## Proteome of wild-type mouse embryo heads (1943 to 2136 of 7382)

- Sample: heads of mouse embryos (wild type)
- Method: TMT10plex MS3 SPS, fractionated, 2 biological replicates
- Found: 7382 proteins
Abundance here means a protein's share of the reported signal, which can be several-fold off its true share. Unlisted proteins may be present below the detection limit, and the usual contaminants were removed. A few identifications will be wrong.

| rank | gene | accession | name | share (%) |
| --- | --- | --- | --- | --- |
| 1943 | Csnk2a2 | O54833 | Casein kinase II subunit alpha' | 0.014 |
| 1944 | Q91V76 | Q91V76 | Ester hydrolase C11orf54 homolog | 0.014 |
| 1945 | Dcaf1 | Q80TR8 | DDB1- and CUL4-associated factor 1 | 0.014 |
| 1946 | Rab3gap2 | Q8BMG7 | Rab3 GTPase-activating protein non-catalytic subunit | 0.014 |
| 1947 | Rnaseh2b | Q80ZV0 | Ribonuclease H2 subunit B | 0.014 |
| 1948 | Emsy | Q8BMB0 | BRCA2-interacting transcriptional repressor EMSY | 0.014 |
| 1949 | Tecr | Q9CY27 | Very-long-chain enoyl-CoA reductase | 0.014 |
| 1950 | Atxn2 | O70305 | Ataxin-2 | 0.014 |
| 1951 | Spon1 | Q8VCC9 | Spondin-1 | 0.014 |
| 1952 | Hdac1 | O09106 | Histone deacetylase 1 | 0.014 |
| 1953 | Gsta4 | P24472 | Glutathione S-transferase A4 | 0.014 |
| 1954 | Tmem214 | Q8BM55 | Transmembrane protein 214 | 0.014 |
| 1955 | Ebna1bp2 | Q9D903 | Probable rRNA-processing protein EBP2 | 0.014 |
| 1956 | Ndufs2 | Q91WD5 | NADH dehydrogenase [ubiquinone] iron-sulfur protein 2, mitochondrial | 0.014 |
| 1957 | Slc12a7 | Q9WVL3 | Solute carrier family 12 member 7 | 0.014 |
| 1958 | Cwf19l1 | Q8CI33 | CWF19-like protein 1 | 0.014 |
| 1959 | Trnt1 | Q8K1J6 | CCA tRNA nucleotidyltransferase 1, mitochondrial | 0.014 |
| 1960 | Sugp2 | Q8CH09 | SURP and G-patch domain-containing protein 2 | 0.014 |
| 1961 | Chchd3 | Q9CRB9 | MICOS complex subunit Mic19 | 0.014 |
| 1962 | Usp48 | Q3V0C5 | Ubiquitin carboxyl-terminal hydrolase 48 | 0.014 |
| 1963 | Srbd1 | Q497V5 | S1 RNA-binding domain-containing protein 1 | 0.014 |
| 1964 | Apoe | P08226 | Apolipoprotein E | 0.014 |
| 1965 | Aimp2 | Q8R010 | Aminoacyl tRNA synthase complex-interacting multifunctional protein 2 | 0.014 |
| 1966 | Cux1 | P53564 | Homeobox protein cut-like 1 | 0.014 |
| 1967 | Tenm3 | Q9WTS6 | Teneurin-3 | 0.014 |
| 1968 | Tm9sf2 | P58021 | Transmembrane 9 superfamily member 2 | 0.014 |
| 1969 | Vrk1 | Q80X41 | Serine/threonine-protein kinase VRK1 | 0.014 |
| 1970 | Strbp | Q91WM1 | Spermatid perinuclear RNA-binding protein | 0.014 |
| 1971 | Znf326 | O88291 | DBIRD complex subunit ZNF326 | 0.014 |
| 1972 | Htt | P42859 | Huntingtin | 0.014 |
| 1973 | Mfap1b | C0HKD9 | Microfibrillar-associated protein 1B | 0.014 |
| 1974 | Fam114a2 | Q8VE88 | Protein FAM114A2 | 0.014 |
| 1975 | Dbt | P53395 | Lipoamide acyltransferase component of branched-chain alpha-keto acid dehydrogenase complex, mitochondrial | 0.014 |
| 1976 | Sfxn1 | Q99JR1 | Sideroflexin-1 | 0.014 |
| 1977 | Topbp1 | Q6ZQF0 | DNA topoisomerase 2-binding protein 1 | 0.014 |
| 1978 | Trmt6 | Q8CE96 | tRNA (adenine(58)-N(1))-methyltransferase non-catalytic subunit TRM6 | 0.014 |
| 1979 | Setd1a | E9PYH6 | Histone-lysine N-methyltransferase SETD1A | 0.014 |
| 1980 | Cbx2 | P30658 | Chromobox protein homolog 2 | 0.014 |
| 1981 | Rabl2 | E9Q9D5 | Rab-like protein 2A | 0.014 |
| 1982 | Me2 | Q99KE1 | NAD-dependent malic enzyme, mitochondrial | 0.014 |
| 1983 | Ints9 | Q8K114 | Integrator complex subunit 9 | 0.014 |
| 1984 | Preb | Q9WUQ2 | Guanine nucleotide-exchange factor SEC12 | 0.014 |
| 1985 | Smap1 | Q91VZ6 | Stromal membrane-associated protein 1 | 0.014 |
| 1986 | Jpt1 | P97825 | Jupiter microtubule associated homolog 1 | 0.014 |
| 1987 | Prmt3 | Q922H1 | Protein arginine N-methyltransferase 3 | 0.014 |
| 1988 | Scpep1 | Q920A5 | Retinoid-inducible serine carboxypeptidase | 0.014 |
| 1989 | Lpp | Q8BFW7 | Lipoma-preferred partner homolog | 0.014 |
| 1990 | Tial1 | P70318 | Nucleolysin TIAR | 0.014 |
| 1991 | Iws1 | Q8C1D8 | Protein IWS1 homolog | 0.014 |
| 1992 | Sugp1 | Q8CH02 | SURP and G-patch domain-containing protein 1 | 0.014 |
| 1993 | Nynrin | Q5DTZ0 | Protein NYNRIN | 0.014 |
| 1994 | Nop14 | Q8R3N1 | Nucleolar protein 14 | 0.014 |
| 1995 | Pgm5 | Q8BZF8 | Phosphoglucomutase-like protein 5 | 0.014 |
| 1996 | Scrn1 | Q9CZC8 | Secernin-1 | 0.014 |
| 1997 | Vwa5a | Q99KC8 | von Willebrand factor A domain-containing protein 5A | 0.014 |
| 1998 | Hspa12b | Q9CZJ2 | Heat shock 70 kDa protein 12B | 0.014 |
| 1999 | Rfc4 | Q99J62 | Replication factor C subunit 4 | 0.014 |
| 2000 | H2az2 | Q3THW5 | Histone H2A.V | 0.014 |
| 2001 | Fstl1 | Q62356 | Follistatin-related protein 1 | 0.014 |
| 2002 | Uchl3 | Q9JKB1 | Ubiquitin carboxyl-terminal hydrolase isozyme L3 | 0.014 |
| 2003 | Clta | O08585 | Clathrin light chain A | 0.014 |
| 2004 | Noc2l | Q9WV70 | Nucleolar complex protein 2 homolog | 0.014 |
| 2005 | Coro2b | Q8BH44 | Coronin-2B | 0.014 |
| 2006 | Zc3h14 | Q8BJ05 | Zinc finger CCCH domain-containing protein 14 | 0.014 |
| 2007 | Mrto4 | Q9D0I8 | mRNA turnover protein 4 homolog | 0.014 |
| 2008 | Ddx27 | Q921N6 | Probable ATP-dependent RNA helicase DDX27 | 0.014 |
| 2009 | Tbcb | Q9D1E6 | Tubulin-folding cofactor B | 0.014 |
| 2010 | Qrich1 | Q3UA37 | Transcriptional regulator QRICH1 | 0.014 |
| 2011 | Hirip3 | Q8BLH7 | HIRA-interacting protein 3 | 0.014 |
| 2012 | Nit2 | Q9JHW2 | Omega-amidase NIT2 | 0.014 |
| 2013 | Ankmy2 | Q3TPE9 | Ankyrin repeat and MYND domain-containing protein 2 | 0.014 |
| 2014 | Cwc22 | Q8C5N3 | Pre-mRNA-splicing factor CWC22 homolog | 0.014 |
| 2015 | Paxbp1 | P58501 | PAX3- and PAX7-binding protein 1 | 0.014 |
| 2016 | Plxna1 | P70206 | Plexin-A1 | 0.014 |
| 2017 | Dlst | Q9D2G2 | Dihydrolipoyllysine-residue succinyltransferase component of 2-oxoglutarate dehydrogenase complex, mitochondrial | 0.014 |
| 2018 | Senp7 | Q8BUH8 | Sentrin-specific protease 7 | 0.014 |
| 2019 | Ahsg | P29699 | Alpha-2-HS-glycoprotein | 0.014 |
| 2020 | Kank2 | Q8BX02 | KN motif and ankyrin repeat domain-containing protein 2 | 0.014 |
| 2021 | Xpot | Q9CRT8 | Exportin-T | 0.014 |
| 2022 | Gnb1 | P62874 | Guanine nucleotide-binding protein G(I)/G(S)/G(T) subunit beta-1 | 0.014 |
| 2023 | Icam1 | P13597 | Intercellular adhesion molecule 1 | 0.014 |
| 2024 | Rab12 | P35283 | Ras-related protein Rab-12 | 0.013 |
| 2025 | Ppp2r5c | Q60996 | Serine/threonine-protein phosphatase 2A 56 kDa regulatory subunit gamma isoform | 0.013 |
| 2026 | Tmtc3 | Q8BRH0 | Protein O-mannosyl-transferase TMTC3 | 0.013 |
| 2027 | Dag1 | Q62165 | Dystroglycan 1 | 0.013 |
| 2028 | Cenpe | Q6RT24 | Centromere-associated protein E | 0.013 |
| 2029 | Gtf2b | P62915 | Transcription initiation factor IIB | 0.013 |
| 2030 | Gpx4 | O70325 | Phospholipid hydroperoxide glutathione peroxidase GPX4 | 0.013 |
| 2031 | Stk38 | Q91VJ4 | Serine/threonine-protein kinase 38 | 0.013 |
| 2032 | Dcn | P28654 | Decorin | 0.013 |
| 2033 | Banf1 | O54962 | Barrier-to-autointegration factor | 0.013 |
| 2034 | Nup37 | Q9CWU9 | Nucleoporin Nup37 | 0.013 |
| 2035 | Cdk5 | P49615 | Cyclin-dependent kinase 5 | 0.013 |
| 2036 | Aldh6a1 | Q9EQ20 | Methylmalonate-semialdehyde/malonate-semialdehyde dehydrogenase [acylating], mitochondrial | 0.013 |
| 2037 | Rbbp7 | Q60973 | Histone-binding protein RBBP7 | 0.013 |
| 2038 | Rb1cc1 | Q9ESK9 | RB1-inducible coiled-coil protein 1 | 0.013 |
| 2039 | Sec24a | Q3U2P1 | Protein transport protein Sec24A | 0.013 |
| 2040 | Cdk13 | Q69ZA1 | Cyclin-dependent kinase 13 | 0.013 |
| 2041 | Cryaa | P24622 | Alpha-crystallin A chain | 0.013 |
| 2042 | Pmpca | Q9DC61 | Mitochondrial-processing peptidase subunit alpha | 0.013 |
| 2043 | Ints14 | Q8R3P6 | Integrator complex subunit 14 | 0.013 |
| 2044 | Rbbp5 | Q8BX09 | Retinoblastoma-binding protein 5 | 0.013 |
| 2045 | Spast | Q9QYY8 | Spastin | 0.013 |
| 2046 | Map2k6 | P70236 | Dual specificity mitogen-activated protein kinase kinase 6 | 0.013 |
| 2047 | Ythdf3 | Q8BYK6 | YTH domain-containing family protein 3 | 0.013 |
| 2048 | Bphl | Q8R164 | Serine hydrolase BPHL | 0.013 |
| 2049 | Stat1 | P42225 | Signal transducer and activator of transcription 1 | 0.013 |
| 2050 | Rps6ka1 | P18653 | Ribosomal protein S6 kinase alpha-1 | 0.013 |
| 2051 | Fhip2a | Q8CDM8 | FHF complex subunit HOOK interacting protein 2A | 0.013 |
| 2052 | Serpina1c | Q00896 | Alpha-1-antitrypsin 1-3 | 0.013 |
| 2053 | Lama4 | P97927 | Laminin subunit alpha-4 | 0.013 |
| 2054 | Gnl1 | P36916 | Guanine nucleotide-binding protein-like 1 | 0.013 |
| 2055 | Slc25a1 | Q8JZU2 | Tricarboxylate transport protein, mitochondrial | 0.013 |
| 2056 | Map3k4 | O08648 | Mitogen-activated protein kinase kinase kinase 4 | 0.013 |
| 2057 | Slc25a11 | Q9CR62 | Mitochondrial 2-oxoglutarate/malate carrier protein | 0.013 |
| 2058 | Ppip5k2 | Q6ZQB6 | Inositol hexakisphosphate and diphosphoinositol-pentakisphosphate kinase 2 | 0.013 |
| 2059 | Asap2 | Q7SIG6 | Arf-GAP with SH3 domain, ANK repeat and PH domain-containing protein 2 | 0.013 |
| 2060 | Utp4 | Q8R2N2 | U3 small nucleolar RNA-associated protein 4 homolog | 0.013 |
| 2061 | Coasy | Q9DBL7 | Bifunctional coenzyme A synthase | 0.013 |
| 2062 | Suz12 | Q80U70 | Polycomb protein Suz12 | 0.013 |
| 2063 | Igsf3 | Q6ZQA6 | Immunoglobulin superfamily member 3 | 0.013 |
| 2064 | Vps4b | P46467 | Vacuolar protein sorting-associated protein 4B | 0.013 |
| 2065 | Ipo8 | Q7TMY7 | Importin-8 | 0.013 |
| 2066 | Mat2b | Q99LB6 | Methionine adenosyltransferase 2 subunit beta | 0.013 |
| 2067 | Spr | Q64105 | Sepiapterin reductase | 0.013 |
| 2068 | Gna13 | P27601 | Guanine nucleotide-binding protein subunit alpha-13 | 0.013 |
| 2069 | Ppp2r2a | Q6P1F6 | Serine/threonine-protein phosphatase 2A 55 kDa regulatory subunit B alpha isoform | 0.013 |
| 2070 | Pkn1 | P70268 | Serine/threonine-protein kinase N1 | 0.013 |
| 2071 | Ppfibp1 | Q8C8U0 | Liprin-beta-1 | 0.013 |
| 2072 | Rbp4 | Q00724 | Retinol-binding protein 4 | 0.013 |
| 2073 | Aip | O08915 | AH receptor-interacting protein | 0.013 |
| 2074 | Luzp1 | Q8R4U7 | Leucine zipper protein 1 | 0.013 |
| 2075 | Rbm5 | Q91YE7 | RNA-binding protein 5 | 0.013 |
| 2076 | Psmb4 | P99026 | Proteasome subunit beta type-4 | 0.013 |
| 2077 | Snrpb | P27048 | Small nuclear ribonucleoprotein-associated protein B | 0.013 |
| 2078 | Eif4e | P63073 | Eukaryotic translation initiation factor 4E | 0.013 |
| 2079 | Efhd2 | Q9D8Y0 | EF-hand domain-containing protein D2 | 0.013 |
| 2080 | Arhgap21 | Q6DFV3 | Rho GTPase-activating protein 21 | 0.013 |
| 2081 | Pcyox1 | Q9CQF9 | Prenylcysteine oxidase 1 | 0.013 |
| 2082 | Mccc2 | Q3ULD5 | Methylcrotonoyl-CoA carboxylase beta chain, mitochondrial | 0.013 |
| 2083 | Utp14a | Q640M1 | U3 small nucleolar RNA-associated protein 14 homolog A | 0.013 |
| 2084 | Dnajc11 | Q5U458 | DnaJ homolog subfamily C member 11 | 0.013 |
| 2085 | Atad1 | Q9D5T0 | Outer mitochondrial transmembrane helix translocase | 0.013 |
| 2086 | Arpc3 | Q9JM76 | Actin-related protein 2/3 complex subunit 3 | 0.013 |
| 2087 | Grk2 | Q99MK8 | Beta-adrenergic receptor kinase 1 | 0.013 |
| 2088 | Arpc5l | Q9D898 | Actin-related protein 2/3 complex subunit 5-like protein | 0.013 |
| 2089 | Kdm3a | Q6PCM1 | Lysine-specific demethylase 3A | 0.013 |
| 2090 | Twf2 | Q9Z0P5 | Twinfilin-2 | 0.013 |
| 2091 | Nit1 | Q8VDK1 | Deaminated glutathione amidase | 0.013 |
| 2092 | Adrm1 | Q9JKV1 | Proteasomal ubiquitin receptor ADRM1 | 0.013 |
| 2093 | Tmem165 | P52875 | Putative divalent cation/proton antiporter TMEM165 | 0.013 |
| 2094 | Ptprz1 | B9EKR1 | Receptor-type tyrosine-protein phosphatase zeta | 0.013 |
| 2095 | Scg3 | P47867 | Secretogranin-3 | 0.013 |
| 2096 | Sar1a | P36536 | Small COPII coat GTPase SAR1A | 0.013 |
| 2097 | Zyg11b | Q3UFS0 | Protein zyg-11 homolog B | 0.013 |
| 2098 | Chd5 | A2A8L1 | Chromodomain-helicase-DNA-binding protein 5 | 0.013 |
| 2099 | Flot2 | Q60634 | Flotillin-2 | 0.013 |
| 2100 | Pfdn2 | O70591 | Prefoldin subunit 2 | 0.013 |
| 2101 | Urod | P70697 | Uroporphyrinogen decarboxylase | 0.013 |
| 2102 | Anks1a | P59672 | Ankyrin repeat and SAM domain-containing protein 1A | 0.013 |
| 2103 | Rab1b | Q9D1G1 | Ras-related protein Rab-1B | 0.013 |
| 2104 | Rpap1 | Q80TE0 | RNA polymerase II-associated protein 1 | 0.013 |
| 2105 | Tbl1x | Q9QXE7 | F-box-like/WD repeat-containing protein TBL1X | 0.013 |
| 2106 | Plxnb1 | Q8CJH3 | Plexin-B1 | 0.013 |
| 2107 | Smarcd1 | Q61466 | SWI/SNF-related matrix-associated actin-dependent regulator of chromatin subfamily D member 1 | 0.013 |
| 2108 | Dnaaf5 | B9EJR8 | Dynein axonemal assembly factor 5 | 0.013 |
| 2109 | Pgp | Q8CHP8 | Glycerol-3-phosphate phosphatase | 0.013 |
| 2110 | Snrpb2 | Q9CQI7 | U2 small nuclear ribonucleoprotein B'' | 0.013 |
| 2111 | Ttc27 | Q8CD92 | Tetratricopeptide repeat protein 27 | 0.013 |
| 2112 | Mfn1 | Q811U4 | Mitofusin-1 | 0.013 |
| 2113 | Nubp2 | Q9R061 | Cytosolic Fe-S cluster assembly factor NUBP2 | 0.013 |
| 2114 | Pxn | Q8VI36 | Paxillin | 0.013 |
| 2115 | Klc2 | O88448 | Kinesin light chain 2 | 0.013 |
| 2116 | Txndc9 | Q9CQ79 | Thioredoxin domain-containing protein 9 | 0.013 |
| 2117 | Prkaa1 | Q5EG47 | 5'-AMP-activated protein kinase catalytic subunit alpha-1 | 0.013 |
| 2118 | Gak | Q99KY4 | Cyclin-G-associated kinase | 0.013 |
| 2119 | Ccdc22 | Q9JIG7 | Coiled-coil domain-containing protein 22 | 0.013 |
| 2120 | Gga2 | Q6P5E6 | ADP-ribosylation factor-binding protein GGA2 | 0.013 |
| 2121 | Polr2g | P62488 | DNA-directed RNA polymerase II subunit RPB7 | 0.013 |
| 2122 | Dzip3 | Q7TPV2 | E3 ubiquitin-protein ligase DZIP3 | 0.013 |
| 2123 | Mcts1 | Q9DB27 | Malignant T-cell-amplified sequence 1 | 0.013 |
| 2124 | Brox | Q8K2Q7 | BRO1 domain-containing protein BROX | 0.013 |
| 2125 | Nt5c3a | Q9D020 | Cytosolic 5'-nucleotidase 3A | 0.013 |
| 2126 | Alpl | P09242 | Alkaline phosphatase, tissue-nonspecific isozyme | 0.013 |
| 2127 | Gnai2 | P08752 | Guanine nucleotide-binding protein G(i) subunit alpha-2 | 0.013 |
| 2128 | Ppm1b | P36993 | Protein phosphatase 1B | 0.013 |
| 2129 | Ubr2 | Q6WKZ8 | E3 ubiquitin-protein ligase UBR2 | 0.013 |
| 2130 | Pak1 | O88643 | Serine/threonine-protein kinase PAK 1 | 0.013 |
| 2131 | Trappc3 | O55013 | Trafficking protein particle complex subunit 3 | 0.013 |
| 2132 | Brd7 | O88665 | Bromodomain-containing protein 7 | 0.013 |
| 2133 | Pdgfra | P26618 | Platelet-derived growth factor receptor alpha | 0.013 |
| 2134 | Ncln | Q8VCM8 | BOS complex subunit NCLN | 0.013 |
| 2135 | Tasor | Q69ZR9 | Protein TASOR | 0.013 |
| 2136 | Elob | P62869 | Elongin-B | 0.013 |